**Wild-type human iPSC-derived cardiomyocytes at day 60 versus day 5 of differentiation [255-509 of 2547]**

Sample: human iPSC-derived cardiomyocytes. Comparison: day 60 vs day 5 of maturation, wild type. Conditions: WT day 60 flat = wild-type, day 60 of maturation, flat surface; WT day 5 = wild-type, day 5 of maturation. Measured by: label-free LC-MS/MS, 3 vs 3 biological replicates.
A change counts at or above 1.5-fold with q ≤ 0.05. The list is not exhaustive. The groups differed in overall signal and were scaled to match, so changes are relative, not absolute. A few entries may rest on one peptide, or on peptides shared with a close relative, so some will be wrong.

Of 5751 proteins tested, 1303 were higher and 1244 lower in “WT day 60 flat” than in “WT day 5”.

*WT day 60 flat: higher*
- PPP1R12B Protein phosphatase 1 regulatory subunit 12B — 56×, 3/3 agree, q=0.0004
- HSPG2 Basement membrane-specific heparan sulfate proteoglycan core protein — 56×, 3/3 agree, q=0.002
- CAVIN4 Caveolae-associated protein 4 — 56×, 3/3 agree, q=0.02
- STYXL2 Serine/threonine/tyrosine-interacting-like protein 2 — 56×, 3/3 agree, q=0.001
- STRIP2 Striatin-interacting protein 2 — 56×, 3/3 agree, q=0.0003
- GUCY1B1 Guanylate cyclase soluble subunit beta-1 — 55×, 3/3 agree, q=0.0008
- TRIM63 E3 ubiquitin-protein ligase TRIM63 — 55×, 3/3 agree, q=0.0003
- DPP8 Dipeptidyl peptidase 8 — 54×, 3/3 agree, q=0.0009
- SUCLG2 Succinate--CoA ligase [GDP-forming] subunit beta, mitochondrial — 54×, 3/3 agree, q=0.0005
- EEF1A2 Elongation factor 1-alpha 2 — 53×, 3/3 agree, q=0.0001
- ATP6V1B2 V-type proton ATPase subunit B, brain isoform — 52×, 3/3 agree, q=0.0003
- RYR2 Ryanodine receptor 2 — 51×, 3/3 agree, q=0.0001
- ACOT2 Acyl-coenzyme A thioesterase 2, mitochondrial — 50×, 3/3 agree, q=3e-05
- CASQ2 Calsequestrin-2 — 50×, 3/3 agree, q=0.0002
- THAP4 Peroxynitrite isomerase THAP4 — 50×, 3/3 agree, q=0.0002
- ACTA2 Actin, aortic smooth muscle — 50×, 3/3 agree, q=1e-05
- KCTD12 BTB/POZ domain-containing protein KCTD12 — 48×, 3/3 agree, q=0.001
- PNMA1 Paraneoplastic antigen Ma1 — 48×, 3/3 agree, q=0.001
- GSTM3 Glutathione S-transferase Mu 3 — 47×, 3/3 agree, q=1e-05
- PLA2G4C Cytosolic phospholipase A2 gamma — 47×, 3/3 agree, q=0.0005
- GUCY1A1 Guanylate cyclase soluble subunit alpha-1 — 46×, 3/3 agree, q=0.001
- CRIP2 Cysteine-rich protein 2 — 45×, 3/3 agree, q=0.0005
- NID2 Nidogen-2 — 45×, 3/3 agree, q=0.0008
- CLGN Calmegin — 44×, 3/3 agree, q=0.0009
- FILIP1 Filamin-A-interacting protein 1 — 44×, 3/3 agree, q=0.001
- NIBAN1 Protein Niban 1 — 44×, 3/3 agree, q=0.0003
- TNNC1 Troponin C, slow skeletal and cardiac muscles — 42×, 3/3 agree, q=0.002
- SLC25A20 Mitochondrial carnitine/acylcarnitine carrier protein — 41×, 3/3 agree, q=0.001
- CBR4 3-oxoacyl-[acyl-carrier-protein] reductase — 40×, 3/3 agree, q=0.0006
- INPP4B Inositol polyphosphate 4-phosphatase type II — 39×, 3/3 agree, q=0.003
- SFXN3 Sidoreflexin — 39×, 3/3 agree, q=0.0007
- PAM Peptidyl-glycine alpha-amidating monooxygenase — 38×, 3/3 agree, q=0.0004
- ITGB1BP2 Integrin beta-1-binding protein 2 — 38×, 3/3 agree, q=0.0007
- SCRN3 Secernin-3 — 37×, 3/3 agree, q=0.002
- GDF6 Growth/differentiation factor 6 — 37×, 3/3 agree, q=0.02
- HSPB7 Heat shock 27kDa protein family, member 7 (Cardiovascular), isoform CRA_c — 37×, 3/3 agree, q=0.003
- DENND5B DENN domain-containing protein 5B — 37×, 3/3 agree, q=0.0009
- CLU Clusterin — 36×, 3/3 agree, q=0.003
- MYH1 Myosin-1 — 35×, 3/3 agree, q=0.0005
- IDH2 Isocitrate dehydrogenase [NADP], mitochondrial — 35×, 3/3 agree, q=3e-05
- ITPR3 Inositol 1,4,5-trisphosphate-gated calcium channel ITPR3 — 35×, 3/3 agree, q=0.0006
- PDLIM5 PDZ and LIM domain protein 5 — 34×, 3/3 agree, q=0.001
- ACOT8 Acyl-coenzyme A thioesterase 8 — 32×, 3/3 agree, q=0.002
- PGAM2 Phosphoglycerate mutase 2 — 31×, 3/3 agree, q=0.002
- MYOM1 Myomesin-1 — 31×, 3/3 agree, q=9e-05
- PHAF1 Phagosome assembly factor 1 — 31×, 3/3 agree, q=0.04
- FSD1L FSD1-like protein — 30×, 3/3 agree, q=0.0004
- PRSS35 Inactive serine protease 35 — 30×, 3/3 agree, q=0.01
- DGLUCY D-glutamate cyclase, mitochondrial — 30×, 3/3 agree, q=0.0002
- TANC2 Protein TANC2 — 29×, 3/3 agree, q=0.001
- TGM2 Protein-glutamine gamma-glutamyltransferase 2 — 28×, 3/3 agree, q=4e-05
- SRP19 Signal recognition particle 19 kDa protein — 28×, 3/3 agree, q=0.0009
- APOL2 Apolipoprotein L2 — 28×, 3/3 agree, q=0.005
- CPT1B Carnitine O-palmitoyltransferase 1, muscle isoform — 28×, 3/3 agree, q=0.009
- MGST3 Glutathione S-transferase 3, mitochondrial — 28×, 3/3 agree, q=3e-05
- RHOT1 Mitochondrial Rho GTPase — 28×, 3/3 agree, q=0.001
- CPNE5 Copine-5 — 27×, 3/3 agree, q=0.002
- COL2A1 Collagen alpha-1(II) chain — 27×, 3/3 agree, q=0.008
- GNG12 Guanine nucleotide-binding protein G(I)/G(S)/G(O) subunit gamma-12 — 27×, 3/3 agree, q=0.0002
- EIF4G2 Eukaryotic translation initiation factor 4 gamma 2 — 27×, 3/3 agree, q=9e-05
- RNF6 E3 ubiquitin-protein ligase RNF6 — 27×, 2/2 agree, q=0.004
- NNT NAD(P) transhydrogenase, mitochondrial — 27×, 3/3 agree, q=1e-05
- GPX4 Glutathione peroxidase — 27×, 3/3 agree, q=0.001
- TTC28 Tetratricopeptide repeat protein 28 — 27×, 3/3 agree, q=0.002

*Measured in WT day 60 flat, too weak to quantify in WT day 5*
- MRAS Ras-related protein M-Ras — 3/3 replicates
- TBC1D8 TBC1 domain family member 8 — 3/3 replicates
- AKAP6 A-kinase anchor protein 6 — 3/3 replicates
- SFRP5 Secreted frizzled-related protein 5 — 3/3 replicates
- PPP1R3E Protein phosphatase 1 regulatory subunit 3E — 3/3 replicates
- CCDC85A Coiled-coil domain-containing protein 85A — 3/3 replicates
- FAM171A1 Protein FAM171A1 — 3/3 replicates
- CRISPLD1 Cysteine-rich secretory protein LCCL domain-containing 1 — 3/3 replicates
- ADGRA2 Adhesion G protein-coupled receptor A2 — 3/3 replicates
- SYNPO Synaptopodin — 3/3 replicates
- KLHL31 Kelch-like protein 31 — 3/3 replicates
- MMP11 Stromelysin-3 — 3/3 replicates
- GUCY1A2 Guanylate cyclase soluble subunit alpha-2 — 3/3 replicates
- PDGFC Platelet-derived growth factor C — 3/3 replicates
- SLC25A46 Mitochondrial outer membrane protein SLC25A46 — 3/3 replicates
- ADAM11 Disintegrin and metalloproteinase domain-containing protein 11 — 3/3 replicates
- CFAP58 Cilia- and flagella-associated protein 58 — 3/3 replicates
- SCARF2 Scavenger receptor class F member 2 — 3/3 replicates
- CAV2 Caveolin — 3/3 replicates
- RILP Rab-interacting lysosomal protein — 3/3 replicates
- CASZ1 Zinc finger protein castor homolog 1 — 3/3 replicates
- ARHGAP31 Rho GTPase-activating protein 31 — 3/3 replicates
- ARHGAP23 Rho GTPase-activating protein 23 — 3/3 replicates
- PRELP Prolargin — 3/3 replicates
- MYH16 Putative uncharacterized protein MYH16 — 3/3 replicates
- COL4A3 Collagen alpha-3(IV) chain — 3/3 replicates
- ACOT11 Acyl-coenzyme A thioesterase 11 — 3/3 replicates
- ADCK5 Uncharacterized aarF domain-containing protein kinase 5 — 3/3 replicates
- KCTD7 BTB/POZ domain-containing protein KCTD7 — 3/3 replicates
- BOK Bcl-2-related ovarian killer protein — 3/3 replicates
- PRDM11 PR domain-containing protein 11 — 3/3 replicates
- PEX11B Peroxisomal membrane protein 11B — 3/3 replicates
- MOSPD1 Motile sperm domain-containing protein 1 — 3/3 replicates
- NCALD Neurocalcin-delta — 3/3 replicates
- MTIF2 Translation initiation factor IF-2, mitochondrial — 3/3 replicates
- CD36 Glycoprotein IIIb — 3/3 replicates
- HSPA6 Heat shock 70 kDa protein 6 — 3/3 replicates
- SERPINA5 Plasma serine protease inhibitor — 3/3 replicates
- SPON1 Spondin-1 — 3/3 replicates
- GAS6 Growth arrest-specific protein 6 — 3/3 replicates
- NOL3 Nucleolar protein 3 — 3/3 replicates
- TMEM102 Transmembrane protein 102 — 3/3 replicates
- KLHL30 Kelch-like protein 30 — 3/3 replicates
- ENTPD1 Ectonucleoside triphosphate diphosphohydrolase 1 — 3/3 replicates
- SCNN1B Amiloride-sensitive sodium channel subunit beta — 3/3 replicates
- GRID1 Glutamate receptor — 3/3 replicates
- STIM2 Stromal interaction molecule 2 — 3/3 replicates
- FAM78A Protein FAM78A — 3/3 replicates
- NBPF9 NBPF family member NBPF9 — 3/3 replicates
- GBP1 Guanylate-binding protein 1 — 3/3 replicates
- ENG Endoglin — 3/3 replicates
- COX6C Cytochrome c oxidase subunit 6C — 3/3 replicates
- GBP2 Guanylate-binding protein 2 — 3/3 replicates
- CACNB1 Voltage-dependent L-type calcium channel subunit beta-1 — 3/3 replicates
- KCNQ5 Potassium voltage-gated channel subfamily KQT member 5 — 3/3 replicates
- DDX60L Probable ATP-dependent RNA helicase DDX60-like — 3/3 replicates
- TIFAB TRAF-interacting protein with FHA domain-containing protein B — 3/3 replicates
- ASB2 Ankyrin repeat and SOCS box protein 2 — 3/3 replicates
- ASAP1 Arf-GAP with SH3 domain, ANK repeat and PH domain-containing protein 1 — 3/3 replicates
- CAPRIN2 Caprin-2 — 3/3 replicates
- NEDD4 HECT-type E3 ubiquitin transferase — 3/3 replicates
- CD59 CD59 glycoprotein — 3/3 replicates
- PDGFD Platelet-derived growth factor D — 3/3 replicates

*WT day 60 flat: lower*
- GSTA2 Glutathione S-transferase A2 — 15×, 3/3 agree, q=0.002
- CBFB Core-binding factor subunit beta — 15×, 2/2 agree, q=0.02
- ARHGAP18 Rho GTPase-activating protein 18 — 14×, 2/2 agree, q=0.007
- KIF1A Kinesin-like protein KIF1A — 14×, 3/3 agree, q=0.01
- HELLS Lymphoid-specific helicase — 14×, 3/3 agree, q=0.02
- EPB41L2 Band 4.1-like protein 2 — 14×, 3/3 agree, q=0.0008
- DIAPH3 Protein diaphanous homolog 3 — 14×, 3/3 agree, q=0.004
- SLC12A2 Solute carrier family 12 member 2 — 14×, 2/2 agree, q=0.006
- DDHD1 Phospholipase DDHD1 — 14×, 2/2 agree, q=0.004
- SNRPG Small nuclear ribonucleoprotein G — 14×, 3/3 agree, q=0.001
- MDN1 Midasin — 14×, 3/3 agree, q=0.004
- ANKRD17 Ankyrin repeat domain-containing protein 17 — 13×, 3/3 agree, q=0.0009
- GSTCD Glutathione S-transferase C-terminal domain-containing protein — 13×, 3/3 agree, q=0.003
- CKMT1A Creatine kinase U-type, mitochondrial — 13×, 2/2 agree, q=0.003
- AFTPH Aftiphilin — 13×, 3/3 agree, q=0.002
- TRIM71 E3 ubiquitin-protein ligase TRIM71 — 13×, 3/3 agree, q=0.0002
- UTP14A U3 small nucleolar RNA-associated protein 14 homolog A — 13×, 2/2 agree, q=0.007
- BAZ1A Bromodomain adjacent to zinc finger domain protein 1A — 13×, 2/2 agree, q=0.01
- FOXP4 Forkhead box protein P4 — 13×, 2/2 agree, q=0.007
- ZWINT Outer kinetochore KNL1 complex subunit ZWINT — 13×, 2/2 agree, q=0.002
- SCML2 Sex comb on midleg-like protein 2 — 13×, 3/3 agree, q=0.004
- ARID1B AT-rich interactive domain-containing protein 1B — 13×, 3/3 agree, q=0.005
- DNTTIP2 Deoxynucleotidyltransferase terminal-interacting protein 2 — 12×, 3/3 agree, q=0.002
- CENPF Centromere protein F — 12×, 3/3 agree, q=0.002
- PUS7 Pseudouridylate synthase 7 homolog — 12×, 3/3 agree, q=0.0003
- PRR5-ARHGAP8 PRR5-ARHGAP8 readthrough — 12×, 2/2 agree, q=0.007
- LRWD1 Leucine-rich repeat and WD repeat-containing protein 1 — 12×, 2/2 agree, q=0.0009
- METTL16 RNA N(6)-adenosine-methyltransferase METTL16 — 12×, 2/2 agree, q=0.004
- FANCD2 Fanconi anemia group D2 protein — 12×, 2/2 agree, q=0.002
- PLCG2 1-phosphatidylinositol 4,5-bisphosphate phosphodiesterase gamma-2 — 12×, 2/2 agree, q=0.004
- ALPL Alkaline phosphatase, tissue-nonspecific isozyme — 12×, 3/3 agree, q=0.006
- AP3M2 AP-3 complex subunit mu-2 — 11×, 2/2 agree, q=0.001
- TXLNG Gamma-taxilin — 11×, 3/3 agree, q=0.0009
- IVNS1ABP Influenza virus NS1A-binding protein — 11×, 3/3 agree, q=0.01
- BOP1 Ribosome biogenesis protein BOP1 — 11×, 3/3 agree, q=0.02
- ZC3H7A Zinc finger CCCH domain-containing protein 7A — 11×, 3/3 agree, q=0.008
- IDI1 Isopentenyl-diphosphate Delta-isomerase 1 — 11×, 3/3 agree, q=0.0003
- HEATR1 HEAT repeat-containing protein 1 — 11×, 2/2 agree, q=0.008
- WRAP53 Telomerase Cajal body protein 1 — 11×, 3/3 agree, q=0.001
- DIDO1 Death-inducer obliterator 1 — 11×, 3/3 agree, q=0.04
- HASPIN Serine/threonine-protein kinase haspin — 11×, 3/3 agree, q=0.0008
- SFSWAP Splicing factor, suppressor of white-apricot homolog — 11×, 2/2 agree, q=0.002
- UTP25 U3 small nucleolar RNA-associated protein 25 homolog — 11×, 2/2 agree, q=0.004
- CYTH2 Cytohesin-2 — 11×, 3/3 agree, q=0.003
- ERLIN1 Erlin-1 — 11×, 3/3 agree, q=0.04
- WTAP Pre-mRNA-splicing regulator WTAP — 11×, 3/3 agree, q=0.002
- CDK1 Cyclin-dependent kinase 1 — 11×, 3/3 agree, q=0.0009
- BZW1 eIF5-mimic protein 2 — 11×, 3/3 agree, q=0.0005
- CNOT2 CCR4-NOT transcription complex subunit 2 — 11×, 2/2 agree, q=0.002
- NUP50 Nuclear pore complex protein Nup50 — 10×, 3/3 agree, q=0.001
- EIF4ENIF1 Eukaryotic translation initiation factor 4E transporter — 10×, 2/2 agree, q=0.003
- PPAT Amidophosphoribosyltransferase — 10×, 3/3 agree, q=0.0009
- DHX33 ATP-dependent RNA helicase DHX33 — 10×, 2/2 agree, q=0.003
- FANCI Fanconi anemia group I protein — 10×, 3/3 agree, q=0.02
- TIPIN TIMELESS-interacting protein — 10×, 2/2 agree, q=0.003
- DNAAF10 Dynein axonemal assembly factor 10 — 10×, 3/3 agree, q=0.04
- DDX55 ATP-dependent RNA helicase DDX55 — 10×, 3/3 agree, q=0.01
- GEMIN4 Gem-associated protein 4 — 9.9×, 3/3 agree, q=0.002
- NOL6 Nucleolar protein 6 — 9.8×, 3/3 agree, q=0.003
- KIN DNA/RNA-binding protein KIN17 — 9.8×, 2/2 agree, q=0.01
- NT5DC1 5'-nucleotidase domain-containing protein 1 — 9.8×, 3/3 agree, q=0.0006
- CACNA2D2 Voltage-dependent calcium channel subunit alpha-2/delta-2 — 9.8×, 3/3 agree, q=0.008
- RRM2 Ribonucleoside-diphosphate reductase subunit M2 — 9.7×, 3/3 agree, q=0.007
- MKI67 Proliferation marker protein Ki-67 — 9.7×, 2/2 agree, q=0.005

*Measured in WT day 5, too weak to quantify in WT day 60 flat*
- FAR1 Fatty acyl-CoA reductase 1 — 3/3 replicates
- PEX13 Peroxisomal membrane protein PEX13 — 3/3 replicates
- DPYSL5 Dihydropyrimidinase-related protein 5 — 3/3 replicates
- PRRC2B Protein PRRC2B — 3/3 replicates
- HLA-DQA1 HLA class II histocompatibility antigen, DQ alpha 1 chain — 3/3 replicates
- BTBD1 BTB/POZ domain-containing protein 1 — 3/3 replicates
- IGLON5 IgLON family member 5 — 3/3 replicates
- DNAL4 Dynein axonemal light chain 4 — 3/3 replicates
- RIOX2 Ribosomal oxygenase 2 — 3/3 replicates
- KHDRBS3 KH domain-containing, RNA-binding, signal transduction-associated protein 3 — 3/3 replicates
- NOP53 Ribosome biogenesis protein NOP53 — 3/3 replicates
- HOMEZ Homeobox and leucine zipper protein Homez — 3/3 replicates
- INCENP Inner centromere protein — 3/3 replicates
- CDCA8 Borealin — 3/3 replicates
- ZCRB1 U11/U12 small nuclear ribonucleoprotein 31 kDa protein — 3/3 replicates
- TYRO3 Tyrosine-protein kinase receptor TYRO3 — 3/3 replicates
- PELI1 E3 ubiquitin-protein ligase pellino homolog 1 — 3/3 replicates
- VAMP7 Vesicle-associated membrane protein 7 — 3/3 replicates
- LSR Lipolysis-stimulated lipoprotein receptor — 3/3 replicates
- AP5S1 AP-5 complex subunit sigma-1 — 3/3 replicates
- SYT1 Synaptotagmin-1 — 3/3 replicates
- METTL5 rRNA N(6)-adenosine-methyltransferase METTL5 — 3/3 replicates
- NEK3 Serine/threonine-protein kinase Nek3 — 3/3 replicates
- PRC1 Protein regulator of cytokinesis 1 — 3/3 replicates
- RNASEH1 Ribonuclease H1 — 3/3 replicates
- SKA1 SKA complex subunit 1 — 3/3 replicates
- RNF181 E3 ubiquitin-protein ligase RNF181 — 3/3 replicates
- CEP83 Centrosomal protein of 83 kDa — 3/3 replicates
- MID1IP1 Mid1-interacting protein 1 — 3/3 replicates
- KIFC1 Kinesin-like protein KIFC1 — 3/3 replicates
- NCAPH2 Condensin-2 complex subunit H2 — 3/3 replicates
- RNF138 E3 ubiquitin-protein ligase RNF138 — 3/3 replicates
- NAA38 N-alpha-acetyltransferase 38, NatC auxiliary subunit — 3/3 replicates
- DNAJB14 DnaJ homolog subfamily B member 14 — 3/3 replicates
- MED7 Mediator of RNA polymerase II transcription subunit 7 — 3/3 replicates
- SHC1 SHC-transforming protein 1 — 3/3 replicates
- PSMG4 Proteasome assembly chaperone 4 — 3/3 replicates
- JAG1 Protein jagged-1 — 3/3 replicates
- SFN 14-3-3 protein sigma — 3/3 replicates
- CCDC61 Centrosomal protein CCDC61 — 3/3 replicates
- PTPN14 Tyrosine-protein phosphatase non-receptor type 14 — 3/3 replicates
- NUS1 Dehydrodolichyl diphosphate synthase complex subunit NUS1 — 3/3 replicates
- TDRD7 Tudor domain-containing protein 7 — 3/3 replicates
- CEP135 Centrosomal protein of 135 kDa — 3/3 replicates
- IGSF8 Immunoglobulin superfamily member 8 — 3/3 replicates
- ZZZ3 ZZ-type zinc finger-containing protein 3 — 3/3 replicates
- IGFBPL1 Insulin-like growth factor-binding protein-like 1 — 3/3 replicates
- GON4L GON-4-like protein — 3/3 replicates
- CALB1 Calbindin — 3/3 replicates
- IFI30 Gamma-interferon-inducible lysosomal thiol reductase — 3/3 replicates
- UBE3D E3 ubiquitin-protein ligase E3D — 3/3 replicates
- DDX59 Probable ATP-dependent RNA helicase DDX59 — 3/3 replicates
- ZMAT2 Zinc finger matrin-type protein 2 — 3/3 replicates
- NOVA2 Neuro-oncological ventral antigen 2 — 3/3 replicates
- NYNRIN Protein NYNRIN — 3/3 replicates
- MAFG Transcription factor MafG — 3/3 replicates
- GGNBP2 Gametogenetin-binding protein 2 — 3/3 replicates
- POLE2 DNA polymerase epsilon subunit 2 — 3/3 replicates
- AGMAT Guanidino acid hydrolase, mitochondrial — 3/3 replicates
- NR6A1 Nuclear receptor subfamily 6 group A member 1 — 3/3 replicates
- MED10 Mediator of RNA polymerase II transcription subunit 10 — 3/3 replicates
- TACC3 Transforming acidic coiled-coil-containing protein 3 — 3/3 replicates
- TRAPPC6A Trafficking protein particle complex subunit 6A — 3/3 replicates
- CD74 HLA class II histocompatibility antigen gamma chain — 3/3 replicates